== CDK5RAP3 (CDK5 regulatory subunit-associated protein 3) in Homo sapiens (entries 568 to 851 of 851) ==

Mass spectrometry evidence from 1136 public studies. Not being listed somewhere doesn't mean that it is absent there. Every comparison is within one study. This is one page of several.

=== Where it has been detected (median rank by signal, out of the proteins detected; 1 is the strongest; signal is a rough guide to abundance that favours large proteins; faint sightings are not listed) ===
DU145 cells: rank 2700 of 6200 (2 studies, 2500 to 2800)
293T cells: rank 2500 of 5400 (2 studies, 2100 to 2800)
iPSC-derived retinal pigment epithelium: rank 2900 of 7600 (1 study)
anterior lens capsule: rank 2500 of 5500 (1 study)
brainstem organoids: rank 1900 of 3000 (1 study)
paraganglioma: rank 2000 of 3500 (1 study)
iPS cells: rank 2900 of 7100 (2 studies, 2200 to 3500)
right atrial appendage: rank 2200 of 3900 (1 study)
MO3.13 cells: rank 1900 of 3100 (1 study)
olfactory mucosa: rank 2000 of 3300 (1 study)
H460 cells: rank 2400 of 4800 (2 studies, 1700 to 3100)
H1975 cells: rank 1900 of 3000 (1 study)
Huh7 cells (Homo sapiens with Severe acute respiratory syndrome coronavirus 2): rank 2700 of 5900 (2 studies, 2500 to 2800)
low-grade serous ovarian carcinoma cell lines: rank 2600 of 5500 (1 study)
AsPC-1 cells: rank 2200 of 4000 (3 studies, 1600 to 2700)
EA.hy926 cells: rank 3100 of 7900 (2 studies, 2100 to 4100)
substantia nigra: rank 2500 of 5000 (2 studies, 2300 to 2700)
glioblastoma tumor: rank 2000 of 3100 (1 study)
NLF cells: rank 2100 of 3600 (1 study)
HEK293A cells: rank 2300 of 4400 (1 study)
cultured breast cell line: rank 2900 of 6900 (1 study)
Huh7 xenograft tumor (Homo sapiens with Mus musculus): rank 2400 of 4400 (1 study)
myocardium: rank 1900 of 2800 (1 study)
OCI-AML3 cells: rank 2300 of 4100 (3 studies, 1200 to 2600)
monocyte-derived mature dendritic cells (Homo sapiens with Human alphaherpesvirus 2): rank 2200 of 3900 (1 study)
induced regulatory T cells: rank 2100 of 3500 (1 study)
LM3 cells: rank 2600 of 5300 (1 study)
A375R cells: rank 2700 of 5600 (1 study)
SK-N-SH cells: rank 2100 of 3300 (1 study)
NBL-S cells: rank 2200 of 3900 (1 study)
rectal cancer: rank 2300 of 4000 (1 study)
A375 cells: rank 2800 of 6100 (11 studies, middle half 2500 to 3500)
sperm: rank 2600 of 5000 (3 studies, 1800 to 2600)
143B cells: rank 2400 of 4500 (1 study)
AML cells: rank 2800 of 5800 (4 studies, 2400 to 3200)
MOLT-16 cells: rank 2100 of 3400 (1 study)
CuFi-5 cells: rank 2200 of 3700 (1 study)
SK-N-SH cells (Homo sapiens with Japanese encephalitis virus): rank 2100 of 3200 (1 study)
bronchial epithelial cells (Homo sapiens with Severe acute respiratory syndrome-related coronavirus): rank 2700 of 5400 (1 study)
SK-N-SH cells (Homo sapiens with West Nile virus): rank 2100 of 3200 (1 study)
CD8+ T cell clones: rank 2000 of 2800 (1 study)
dental pulp stem cells: rank 2500 of 4400 (1 study)
lung microvascular endothelial cells: rank 2500 of 4600 (1 study)
activated CD4+ T cells: rank 2200 of 3400 (1 study)
muscle-tendon tissue: rank 2000 of 3000 (1 study)
A549 cells (Homo sapiens with Influenza B virus): rank 2700 of 5300 (1 study)
cardiac fibroblasts: rank 2400 of 3900 (1 study)
NCI-H1975 cells: rank 3300 of 7900 (1 study)
blood platelets: rank 2300 of 3700 (2 studies, 1900 to 2700)
urothelial tumoroids: rank 2300 of 3800 (1 study)
mammary epithelial and breast cancer cell lines: rank 2500 of 4300 (1 study)
bronchial epithelial cells (Homo sapiens with Severe acute respiratory syndrome coronavirus 2): rank 2800 of 5400 (1 study)
SCC13 cells: rank 2500 of 4400 (1 study)
A431/CCKBR cells: rank 2200 of 3500 (1 study)
stem cell-derived cerebral organoids: rank 2800 of 5600 (1 study)
pelvis: rank 2800 of 5400 (1 study)
LPS141 cells: rank 3100 of 6600 (1 study)
HSB-2 cells: rank 2200 of 3300 (1 study)
neuroepithelial stem cells: rank 2200 of 3200 (1 study)
Purkinje cells: rank 2200 of 3400 (1 study)
MFM223 and MDA-MB-231 cells: rank 3200 of 6900 (1 study)
JSQ-3 cells: rank 2200 of 3300 (1 study)
vertebra bone marrow: rank 2900 of 5400 (1 study)
A549-ACE2 cells (Homo sapiens with Severe acute respiratory syndrome-related coronavirus): rank 2700 of 4800 (1 study)
prostate cancer organoids: rank 3300 of 7100 (1 study)
Caki-1 cells: rank 2300 of 3400 (1 study)
OMM2.3 cells: rank 2200 of 3300 (1 study)
heart: rank 2600 of 4300 (2 studies, 2500 to 2700)
AGS cells: rank 2900 of 5300 (3 studies, 2000 to 3400)
HUVEC-CS cells: rank 3000 of 5900 (1 study)
HEL cells: rank 2900 of 5500 (1 study)
soleus muscle: rank 2700 of 4700 (2 studies, 1700 to 3700)
Mono-Mac-6 cells: rank 3100 of 6000 (1 study)
temporal cortex: rank 2800 of 4800 (2 studies, 2400 to 3100)
ES-2 cells: rank 2800 of 4800 (1 study)
iPSC-derived cortical neurons: rank 3000 of 5500 (2 studies, 2900 to 3000)
SCC61 cells: rank 2300 of 3300 (1 study)
urothelial tumor cells: rank 2400 of 3700 (1 study)
HCT-15 cells: rank 3100 of 5900 (2 studies, 2000 to 4200)
ACHN cells: rank 2400 of 3400 (1 study)
metastatic pancreatic ductal adenocarcinoma tumor: rank 3400 of 7000 (1 study)
oral squamous cell carcinoma: rank 2700 of 4600 (1 study)
AC16 cells (Homo sapiens with Severe acute respiratory syndrome coronavirus 2): rank 2700 of 4400 (1 study)
Flp-In T-REx 293 cells: rank 3700 of 8300 (1 study)
HBEC3-KT cells: rank 2800 of 4600 (1 study)
embryoid bodies: rank 3500 of 7200 (1 study)
premotor cortex: rank 2500 of 3700 (1 study)
SK-MEL-2 cells: rank 3400 of 6600 (1 study)
pluripotent stem cells: rank 3100 of 5600 (1 study)
occipital cortex: rank 2600 of 3800 (1 study)
femoral artery: rank 2500 of 3600 (1 study)
SK-MEL-147 cells: rank 3700 of 8000 (1 study)
cerebellum: rank 2600 of 3900 (1 study)
frontal cortex: rank 2700 of 4100 (1 study)
patient-derived glioblastoma cells: rank 2700 of 4100 (1 study)
SK-MEL-239 cells: rank 2900 of 4700 (1 study)
hESC-derived organoids: rank 3600 of 7200 (1 study)
LM2 cells: rank 3700 of 7400 (1 study)
hippocampus: rank 2900 of 4700 (2 studies, 2400 to 3500)
A2780 cells: rank 3800 of 7600 (2 studies, 3500 to 4000)
HaCaT cells (Homo sapiens with Human alphaherpesvirus 1): rank 3300 of 5800 (1 study)
BLM cells: rank 3800 of 7700 (1 study)
trophectoderm-like cells: rank 4100 of 8600 (1 study)
MD55A3 cells: rank 3800 of 7700 (1 study)
A1847 cells: rank 2900 of 4400 (1 study)
QBI-293 cells: rank 3700 of 7000 (1 study)
NIH:OVCAR-3 cells: rank 3100 of 4900 (1 study)
entorhinal cortex: rank 3100 of 4800 (1 study)
pelvis bone marrow: rank 3300 of 5500 (1 study)
perirhinal cortex: rank 3200 of 4900 (1 study)
skull bone marrow: rank 3000 of 4300 (1 study)
colorectal adenoma: rank 3300 of 5200 (2 studies, 3000 to 3600)
skull: rank 3300 of 5100 (1 study)
SK-N-BE(2)-C cells: rank 3200 of 4700 (1 study)
MM6 cells: rank 3600 of 5900 (1 study)
SET-2 cells: rank 3600 of 5900 (1 study)
CA1 region of hippocampus: rank 3400 of 5300 (1 study)
hippocampal graft (Homo sapiens with Mus musculus): rank 4300 of 7600 (1 study)
thoracic aorta: rank 4100 of 6800 (1 study)
SEM cells: rank 4700 of 8100 (1 study)
K029A cells: rank 4300 of 6600 (1 study)

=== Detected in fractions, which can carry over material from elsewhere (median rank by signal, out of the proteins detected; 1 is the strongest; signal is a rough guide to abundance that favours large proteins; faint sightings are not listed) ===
HEK293T cells, REEP5-positive ER membrane vesicles: rank 180 of 3700 (1 study)
HEK293T cells, SEC61b-positive ER membrane vesicles: rank 140 of 1700 (1 study)
HEK293F cells, microsomes: rank 380 of 3500 (1 study)
glioblastoma cells, mitochondria-associated membranes: rank 650 of 7500 (1 study)
fibroblasts, organelles: rank 640 of 6700 (1 study)
Ewing sarcoma xenograft tumors, plasma membrane (Homo sapiens with Mus musculus): rank 340 of 1800 (1 study)
fibroblasts, organelles (Homo sapiens with Murine respirovirus): rank 650 of 6700 (1 study)
HCT116 cells, nucleus: rank 680 of 4700 (1 study)
ARPE-19 cells, late endosomes: rank 520 of 2400 (1 study)
AMO-1 cells, cell surface: rank 620 of 3400 (1 study)
HEK293T cells, microsomes: rank 870 of 6400 (1 study)
retinal pigment epithelium, mitochondria-enriched fraction: rank 730 of 4100 (1 study)
NGP cells, plasma membrane: rank 850 of 5500 (1 study)
THP-1 macrophages, lipid droplets: rank 460 of 1600 (1 study)
pancreatic cancer cell lines, nucleus: rank 640 of 2800 (1 study)
HEK293 cells, mitochondria: rank 880 of 5200 (4 studies, 740 to 980)
LNCaP cells, extracellular vesicles: rank 760 of 3800 (1 study)
liver, microsomes: rank 770 of 3800 (1 study)
fibroblasts, nucleus: rank 1100 of 6600 (1 study)
adipocytes, mitochondria: rank 600 of 2000 (1 study)
fibroblasts, nucleus (Homo sapiens with Murine respirovirus): rank 1100 of 6600 (1 study)
PC-3 cells, membranes: rank 900 of 4600 (1 study)
K562 cells, NP-40-soluble fraction: rank 990 of 5400 (1 study)
SHEP21N cells, membranes: rank 780 of 3200 (1 study)
plasma cells, cell surface: rank 850 of 3500 (1 study)
fibroblasts, mitochondria: rank 690 of 2300 (1 study)
NB-EBC1 cells, plasma membrane: rank 1000 of 5000 (1 study)
KE-37 cells, centrosomes: rank 830 of 3000 (1 study)
MM.1S cells, cell surface: rank 830 of 2900 (1 study)
SK-N-AS cells, plasma membrane: rank 1100 of 4400 (1 study)
neuroblastoma xenograft, plasma membrane: rank 1200 of 4400 (1 study)
K562 cells, lysosomal insoluble fraction: rank 1100 of 3600 (1 study)
NLF cells, plasma membrane: rank 1200 of 4300 (1 study)
PC-3 cells, extracellular vesicles: rank 1100 of 3600 (1 study)
SH-SY5Y cells, plasma membrane: rank 1200 of 4600 (1 study)
SK-N-BE(2)-C cells, plasma membrane: rank 1300 of 4900 (1 study)
IMR-5 cells, plasma membrane: rank 1200 of 4500 (1 study)
cerebral cortex, microvessels: rank 1400 of 6100 (1 study)
HEK293 cells, soluble fraction: rank 1200 of 4300 (1 study)
IMR-90 cells, insoluble fraction: rank 1700 of 7300 (1 study)
engineered vascular tissue, soluble extract: rank 1800 of 8100 (1 study)
A549 cells, early endosomes (Homo sapiens with Influenza A virus): rank 1700 of 7400 (1 study)
HEK293F cells, cytoplasm: rank 1600 of 5700 (1 study)

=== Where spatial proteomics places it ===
endoplasmic reticulum: Flp-In 293 cells, MRC-5 cells, HFFF2 cells, U2OS cells, liver, HEK293 cells, SGBS adipocytes, THP-1 cells, iNeurons, CFBE41o- cells, A549 cells

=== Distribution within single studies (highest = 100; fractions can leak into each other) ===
hCMEC/D3 cells crude membranes 100, HBMEC/ciB cells crude membranes 63, hCMEC/D3 cells plasma membrane 53, HBMEC/ciB cells plasma membrane 25
HCC1419 cells 100, T47D cells 87, MCF7 cells 75, MDA-MB-157 cells 58, down to HCC38 cells 46
HCC1937 cells 100, HCC2157 cells 71, MDA-MB-453 cells 68, SUM185PE cells 62, down to BT-549 cells 51
hepatocytes 100, hepatic stellate cells 38, Kupffer cells 28, liver sinusoidal endothelial cells 23
foreskin fibroblasts 100, embryoid bodies 49, induced pluripotent stem cells 43
foreskin fibroblasts 100, embryoid bodies 68, embryonic stem cells 56
foreskin fibroblasts 100, embryoid bodies 78, embryonic stem cells 52
MOLM-13 cells 100, RS4;11 cells 79, OCI-AML2 cells 65, SD-1 cells 63, down to SET-2 cells 17
RPMI-7951 cells 100, SK-MEL-3 cells 74, G-361 cells 67, SK-MEL-1 cells 62, down to SH-4 cells 39
TT cells 100, SU.86.86 cells 91, KYSE-270 cells 47, COR-L24 cells 41
foreskin fibroblasts 100, 2102Ep cells 32, embryonic stem cells 30
Jurkat cells 100, SK-N-AS cells 68, CAL-33 cells 48, HEK293T cells 41
SNU-387 cells 100, PLC/PRF/5 cells 75, HepG2 cells 51, SNU-182 cells 40, down to PH5CH hepatocytes 21
MCF7 cells 100, K562 cells 93, LPS141 cells 87, Jurkat cells 76, down to BLM cells 45
SNU-387 cells 100, PLC/PRF/5 cells 76, HepG2 cells 52, SNU-182 cells 40, down to PH5CM-LTb1 cells 18
fractions of HEK293T cells: REEP5-positive ER membrane vesicles 100, microsomes 16, whole 6
fractions of HEK293T cells: SEC61b-positive ER membrane vesicles 100, microsomes 25, whole 9

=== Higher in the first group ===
day 25 vs day 0 of differentiation, in human cerebral organoids derived from stem cells: 1.3x (n=4)
day 43 vs day 0 of differentiation, in human cerebral organoids derived from stem cells: 1.4x (n=4)
cortical organoids (IDMA medium) vs undifferentiated iPSCs, in 10-week cortical organoids differentiated from human induced pluripotent stem cells vs human induced pluripotent stem cells (UCLiOO017-A-1 line): 1.6x (n=3)
30 days of differentiation vs undifferentiated stem cells, in human neocortex-derived neuroepithelial stem cell cultures: 1.6x (n=3)
60 days of differentiation vs undifferentiated stem cells, in human neocortex-derived neuroepithelial stem cell cultures: 2x (n=3)
90 days of differentiation vs undifferentiated stem cells, in human neocortex-derived neuroepithelial stem cell cultures: 2.3x (n=3)
120 days of differentiation vs undifferentiated stem cells, in human neocortex-derived neuroepithelial stem cell cultures: 2.3x (n=2)
embryoid body differentiation vs undifferentiated stem cells, in embryoid bodies differentiated from human HS980 embryonic stem cells vs human HS980 embryonic stem cells: 1.5x (n=3)
MRPS27 knockout vs wild type, in human HEK293 cells: 1.8x (n=4)
MG132 vs DMSO in complete medium, in human HEK293T cells: 1.7x (n=4)
day 12 of HC3X differentiation vs day 0 undifferentiated, in human induced pluripotent stem cells undergoing hepatogenic differentiation: 1.6x (n=4)
induced hepatocytes vs iPSCs, both control, in induced hepatocytes differentiated from human iPSCs in culture vs human induced pluripotent stem cells: 1.7x (n=5)
day 1 vs day 0 of neuronal differentiation, in H9 human embryonic stem cells differentiating into induced neurons by NGN2 induction: 1.4x (n=2)
day 2 vs day 0 of neuronal differentiation, in H9 human embryonic stem cells differentiating into induced neurons by NGN2 induction: 1.7x (n=2)
day 4 vs day 0 of neuronal differentiation, in H9 human embryonic stem cells differentiating into induced neurons by NGN2 induction: 1.9x (n=2)
day 6 vs day 0 of neuronal differentiation, in H9 human embryonic stem cells differentiating into induced neurons by NGN2 induction: 1.9x (n=2); this study has 3 more such comparisons
ATG12 knockout vs wild type, in human H9 embryonic stem cell-derived induced neurons at day 20 of differentiation: 1.5x (n=4)
JC polyomavirus infection (day 21) vs mock infection, in small extracellular vesicles from the supernatant of human iPSC-derived astrocytes: 2x (n=4)
day 17 of differentiation vs day 0, in human induced pluripotent stem cells differentiated into keratinocytes in culture: 1.9x (n=5)
day 3 of neuronal differentiation vs undifferentiated iPSCs, in human KOLF2.1J iPSCs differentiated into neurons in culture: 1.8x (n=5)
day 3 vs day 0 of doxycycline-induced NGN3 differentiation, in human NGN3-inducible iPSC-derived neurons (NGN3m line) differentiated in culture: 1.8x (n=3)
day 5 vs day 0 of doxycycline-induced NGN3 differentiation, in human NGN3-inducible iPSC-derived neurons (NGN3m line) differentiated in culture: 1.9x (n=3)
day 7 of differentiation vs day 0 iPSCs, in human Ff-I01 iPSCs differentiated into hepatocyte-like cells in 2D culture: 1.8x (n=3)
day 9 of differentiation vs day 0 iPSCs, in human Ff-I01 iPSCs differentiated into hepatocyte-like cells in 2D culture: 1.4x (n=3)
day 11 of differentiation vs day 0 iPSCs, in human Ff-I01 iPSCs differentiated into hepatocyte-like cells in 2D culture: 1.6x (n=3)
day 13 of differentiation vs day 0 iPSCs, in human Ff-I01 iPSCs differentiated into hepatocyte-like cells in 2D culture: 2.3x (n=3); this study has 2 more such comparisons
apical-out suspension culture vs Matrigel culture, both in differentiation medium for 6 days, in human jejunal enteroids derived from adult stem cells: 1.7x (n=4)
M1 macrophages vs monocytes, in monocyte-derived myeloid cells from healthy human blood donors vs monocytes from healthy human blood donors: 1.7x (n=3)
TGF-β1 (10 days) vs untreated, in human MCF10A cells: 1.5x (n=2)
co-culture with neural progenitor cells vs spheroids alone, in human MCF-7 breast cancer cells FACS-sorted from 3D spheroids: 1.5x (n=4)
STARD7 shRNA knockdown vs control shRNA, in human MCF7 breast cancer cells: 1.8x (n=3)
long-term estrogen-deprived (LTED) vs parental, both serum-starved and unstimulated, in human MCF7 breast cancer cells: 1.8x (n=3)
long-term estrogen-deprived (LTED) cells in their own estrogen-free medium vs parental cells in normal medium, in human MCF7 breast cancer cells: 1.5x (n=3)
radioresistant vs parental (radiosensitive), in human MDA-MB-231 triple-negative breast cancer cells: 1.8x (n=3)
E14 (1 µM, 18 h) vs DMSO, in human MM.1S multiple myeloma cells: 1.6x (n=4)
day 21 neural stem cells vs day 0 iPSCs, in 3D neural stem cell spheroids derived from human SBAD2 iPSCs by neural induction vs human SBAD2 induced pluripotent stem cells: quantified only in D21 control (n=5)
DOT1L inhibitor plus EZH2 inhibitor vs DMSO, in human OCI-Ly8 diffuse large B cell lymphoma cells: 1.6x (n=4)
JWJ-01-306 (5 days) vs DMSO, in human pancreatic ductal adenocarcinoma cells: 1.5x (n=3)
day 59 duct-like organoids vs day 13 pancreatic progenitors, in pancreatic cells differentiated in vitro from human embryonic stem cell line HUES8: 1.5x (n=3)
compound T (48 h) vs DMSO, in human PC3 cells: 1.6x (n=3)
10 µM TBBPA vs DMSO (8 days), in in vitro differentiated human SGBS adipocytes: 1.7x (n=4)
10 µM TCBPA vs DMSO (8 days), in in vitro differentiated human SGBS adipocytes: 1.6x (n=4)
differentiation for 10 days vs undifferentiated, wild type, in human SH-SY5Y neuroblastoma cells: 1.5x (n=3)
SW620 vs SW480 cells, in human SW620 colorectal adenocarcinoma cells vs human SW480 colorectal adenocarcinoma cells: 1.6x (n=3)
PMA-differentiated M0 macrophages vs undifferentiated THP-1 monocytes, in PMA-differentiated human THP-1 macrophages vs human THP-1 cells: 2x (n=3)
2% DMSO vs N2B27 medium without DMSO, in human naive pluripotent stem cells differentiated in 2D culture toward trophectoderm: 1.7x

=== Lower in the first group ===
thalidomide-degrader-resistant vs parental, in human A1847 ovarian cancer cells: 2.4x (n=4)
c9+FTLD-TDP vs healthy control, in brain tissue from human donors: 2.4x (n=10)
eosinophilic esophagitis vs healthy control, in esophageal epithelial biopsies from adults: 2x (n=10)
neoplastic parenchyma vs histologically healthy acinar parenchyma, in microdissected parenchymal regions of pancreas from pancreatic ductal adenocarcinoma patients: 2.2x (n=9)
invasive carcinoma vs FOXJ1-negative epithelium, in laser-microdissected epithelial cells from human fallopian tube lesions and high-grade serous carcinoma: 1.8x (n=6)
Alzheimer's disease (Braak 4-6) vs non-demented controls (Braak 0-3), in frontal cortex tissue homogenates from human donors: 1.8x (n=30)
iPSC 201B7 vs parental dermal fibroblasts, in human induced pluripotent stem cells 201B7 vs human dermal fibroblasts HDF1388 in culture: 1.8x (n=3)
day 14 of neuronal differentiation vs undifferentiated iPSCs, in human KOLF2.1J iPSCs differentiated into neurons in culture: 1.8x (n=5)
day 21 of neuronal differentiation vs undifferentiated iPSCs, in human KOLF2.1J iPSCs differentiated into neurons in culture: 2.3x (n=5)
day 28 of neuronal differentiation vs undifferentiated iPSCs, in human KOLF2.1J iPSCs differentiated into neurons in culture: 2.6x (n=5)
day 34 vs day 22 of differentiation, in kidney organoids differentiated from human induced pluripotent stem cells: 1.6x (n=3)
day 15 of differentiation vs day 0, wild type, in human LUHMES cells differentiated towards neurons in culture: 2.4x (n=3)
MDA-MB-231 triple-negative breast cancer cells vs non-tumorigenic MCF-10A cells, in human MDA-MB-231 breast cancer cells vs human MCF-10A breast epithelial cells: 1.7x (n=9)
radioresistant OE33R vs parental radiosensitive OE33P, in human OE33 oesophageal adenocarcinoma cells: 1.6x (n=4)
acinar cell carcinoma vs normal, in formalin-fixed paraffin-embedded pancreas tissue from people: 2.3x (n=9)
pancreatoblastoma vs normal, in formalin-fixed paraffin-embedded pancreas tissue from people: 2.5x (n=9)
pancreatic ductal adenocarcinoma vs normal, in formalin-fixed paraffin-embedded pancreas tissue from people: 3.6x (n=9)
signet ring carcinoma cells vs non-cancerous epithelial cells, in laser-microdissected cells from formalin-fixed prostate tissue of a patient with signet ring cell carcinoma: 2x (n=3)
temozolomide for 6 days vs untreated, in human U251 glioblastoma cells under continuous temozolomide treatment: 1.7x (n=5)

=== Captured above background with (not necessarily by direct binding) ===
EZH1 pull-down vs IgG control, cycling cells, in anti-EZH1 pull-downs from human fibroblasts vs anti-IgG pull-downs from human fibroblasts: 4.1x (n=3)
EZH1 pull-down vs IgG control, quiescent cells, in anti-EZH1 pull-downs from human fibroblasts vs anti-IgG pull-downs from human fibroblasts: 92x (n=3)
anti-Protrudin immunoprecipitation vs no-antibody control, in immunoprecipitates from DSP-crosslinked human HCT116 cells: quantified only in Protrudin IP (n=3)
wild-type Sec61b pull-down vs control pull-down, in Sec61b pull-downs from human HEK293 cells: 18x (n=2)
wild-type Sec61b pull-down with ER stress-inducing drug vs control pull-down, in Sec61b pull-downs from human HEK293 cells: 22x (n=2)
PLD3-FLAG pull-down vs untagged PLD3 control, in anti-FLAG pull-downs from human HEK293T cells co-expressing PLD3 and FICD: quantified only in PLD3-FLAG bait (n=3)
TurboID-TMEM120A vs TurboID-NES, in streptavidin pull-downs from ER membrane fractions of human HEK293T cells treated with oleic acid: 5x (n=3)
IRE1α-TurboID vs V5-TurboID control, both with DMSO, in streptavidin pull-downs of biotinylated proteins from human HMC-1.2 mast cell leukemia cells expressing IRE1α-TurboID vs streptavidin pull-downs of biotinylated proteins from human HMC-1.2 mast cell leukemia cells expressing V5-TurboID: quantified only in IRE1a DMSO (n=3)
IRE1α-TurboID vs V5-TurboID control, both with tunicamycin, in streptavidin pull-downs of biotinylated proteins from human HMC-1.2 mast cell leukemia cells expressing IRE1α-TurboID vs streptavidin pull-downs of biotinylated proteins from human HMC-1.2 mast cell leukemia cells expressing V5-TurboID: 5.5x (n=3)
mEGFP-SEC22B pull-down vs mEGFP alone pull-down, in GFP-Trap pull-downs from lentivirally transduced human HUVECs: quantified only in SEC22B-GFP (n=3)
HSP27 immunoprecipitation vs beads-only control, in anti-HSP27 immunoprecipitations from human LNCaP prostate cancer cells: quantified only in HSP27 IP (n=3)

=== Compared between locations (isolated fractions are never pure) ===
embryonal carcinoma cells vs foreskin fibroblasts, in Homo sapiens: 2.9x lower (n=3)
membrane/organelle fraction vs cytosol, resting cells, in Homo sapiens CD4+ T cells: 5.5x higher (n=3)
isolated cerebral vessels vs bulk cortical tissue, in cortical brain tissue of healthy adult humans: 4.8x higher (n=4)
embryonic stem cells vs foreskin fibroblasts, in Homo sapiens: 3.3x lower (n=3)
fibroblasts vs embryonic stem cells, in Homo sapiens: 2x higher (n=3)
fibroblasts vs iPSCs, in Homo sapiens: 2.3x higher (n=3)
foreskin fibroblasts vs H9 embryonic stem cells, in Homo sapiens: 1.8x higher (n=3)
foreskin fibroblasts vs HS980 embryonic stem cells, in Homo sapiens: 1.9x higher (n=3)
plasma membrane vs crude membrane in HBMEC/ciB cells, in Homo sapiens HBMEC/ciB cells: 2.6x lower (n=3)
HBMEC/ciB vs hCMEC/D3 plasma membrane, in Homo sapiens plasma membrane: 2.1x lower (n=3)
plasma membrane vs crude membrane in hCMEC/D3 cells, in Homo sapiens hCMEC/D3 cells: 1.9x lower (n=3)
nuclear fraction vs cytoplasmic fraction, in Homo sapiens HEK293F cells: 2.4x lower (n=4)
microsomes vs cell lysate, in human HEK293T cells expressing cleavable epitope-tagged REEP5: 2.4x higher (n=3)
microsomes vs cell lysate, in human HEK293T cells expressing cleavable epitope-tagged SEC61b: 2.4x higher (n=3)
hepatic stellate cells vs hepatocytes, in Homo sapiens: 2.5x lower (n=3)
HepG2 cells vs PH5CH hepatocytes, in Homo sapiens: 2.4x higher (n=3)
HLE cells vs PH5CH hepatocytes, in Homo sapiens: 1.7x higher (n=3)
liver sinusoidal endothelial cells vs hepatocytes, in Homo sapiens: 4.3x lower (n=3)
hSYN1::dTomato+ neurons vs SOX2::EGFP+ progenitors at day 40, in Homo sapiens: 1.9x lower (n=3)
hSYN1::dTomato+ neurons vs SOX2::EGFP+ progenitors at day 60, in Homo sapiens: 1.4x lower (n=3)
ductal organoids vs exocrine tissue, in Homo sapiens: 3x lower (n=2)
islets vs exocrine tissue, non-pregnant, in Homo sapiens: 1.6x lower (n=6)
PC3 vs 22RV1 cells, both vehicle controls in full medium, in Homo sapiens: 1.7x lower (n=2)
SCC-25 cells vs HSC-6 cells, in Homo sapiens: 1.7x higher (n=3)

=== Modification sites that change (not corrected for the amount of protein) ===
K166 ubiquitylation (GlyGly on lysine) (Q96JB5): atrial fibrillation vs sinus rhythm, in left atrial appendage tissue of patients undergoing cardiac valve surgery: 1.9x higher (n=3)
K166 ubiquitination (GlyGly-lysine) (Q96JB5): TRAF7 knockdown vs GFP shRNA control, in human meningeal cells derived from primary cells, cultured in vitro: 2.4x lower (n=3)